## Tgfbr3 Transforming growth factor beta receptor type 3 in Rattus norvegicus

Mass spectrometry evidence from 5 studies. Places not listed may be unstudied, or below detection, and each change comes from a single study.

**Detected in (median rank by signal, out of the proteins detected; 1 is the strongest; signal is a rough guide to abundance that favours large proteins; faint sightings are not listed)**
  bone marrow mesenchymal stromal cells  no. 4100 of 7300 (1 study)
  lung  no. 4000 of 6400 (2 studies, 1600 to 6400)
  heart  no. 4700 of 6700 (1 study)

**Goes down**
  Tbx18 transduction vs GFP transduction, in neonatal rat ventricular myocytes in culture: 1.8-fold (n=5)

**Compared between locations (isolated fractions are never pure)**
  skeletal muscle vs heart, in Rattus norvegicus: 3.2-fold higher (n=8, technical repeats)